Proteins co-purifying with FLAG-NLRP3 in human HEK293 cells after 90 min nigericin versus DMSO

HEK293 Flp-In T-REx cells were engineered to express FLAG-tagged NLRP3 on tetracycline induction. The protein was then pulled down on anti-FLAG beads, along with anything bound to it. Before lysis, cells received either nigericin or DMSO vehicle for 90 minutes. Nigericin is a potassium/proton ionophore whose potassium efflux is a classic trigger of NLRP3 inflammasome activation.

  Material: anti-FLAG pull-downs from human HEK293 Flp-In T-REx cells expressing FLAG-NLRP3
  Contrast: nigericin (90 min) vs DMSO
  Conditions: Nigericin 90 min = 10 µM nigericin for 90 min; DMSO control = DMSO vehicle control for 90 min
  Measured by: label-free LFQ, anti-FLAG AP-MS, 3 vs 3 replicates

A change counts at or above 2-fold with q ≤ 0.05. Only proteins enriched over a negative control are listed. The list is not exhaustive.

Of 1718 proteins tested, 6 were higher and 11 lower in “Nigericin 90 min” than in “DMSO control”.

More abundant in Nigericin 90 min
gene	accession	protein_name	factor	same_direction_in
GOLGA5	Q8TBA6	Golgin subfamily A member 5	5.3x	3/3
PTPN23	Q9H3S7	Tyrosine-protein phosphatase non-receptor type 23	4.1x	3/3
STX12	Q86Y82	Syntaxin-12	2.8x	3/3
STX7	O15400	Syntaxin-7	2.4x	3/3
OSBP	P22059	Oxysterol-binding protein 1	2.1x	3/3
SRPRB	Q9Y5M8	Signal recognition particle receptor subunit beta	2x	3/3

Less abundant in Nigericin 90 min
gene_name	protein_id	description	factor	same_direction_in
EZR	P15311	Ezrin	2.9x	3/3
GOPC	Q9HD26	Golgi-associated PDZ and coiled-coil motif-containing protein	2.8x	3/3
TNKS1BP1	Q9C0C2	182 kDa tankyrase-1-binding protein	2.7x	3/3
EPB41L2	O43491	Band 4.1-like protein 2	2.7x	3/3
ATP2B1	P20020	Plasma membrane calcium-transporting ATPase 1	2.7x	3/3
AFDN	P55196	Afadin	2.2x	3/3
CTNNB1	P35222	Catenin beta-1	2.1x	3/3
GNAS	Q5JWF2	Guanine nucleotide-binding protein G(s) subunit alpha isoforms XLas	2.1x	3/3
MT1X/MT2A/MT1G/…	P80297	Metallothionein-1X	2.1x	2/2
LSR	Q86X29	Lipolysis-stimulated lipoprotein receptor	2.1x	3/3
RPSA	P08865	Small ribosomal subunit protein uS2	2x	3/3

The partners that gain on nigericin are mainly trans-Golgi and endosomal proteins: GOLGA5, syntaxins 7 and 12, and the PI4P-binding OSBP. This fits the known relocation of activated NLRP3 to Golgi-derived membranes. The partners that are lost are chiefly plasma-membrane and cell-junction proteins such as ezrin, afadin, beta-catenin, EPB41L2 and ATP2B1. These are co-purification changes with an overexpressed bait in a kidney-derived line, not changes in cellular abundance.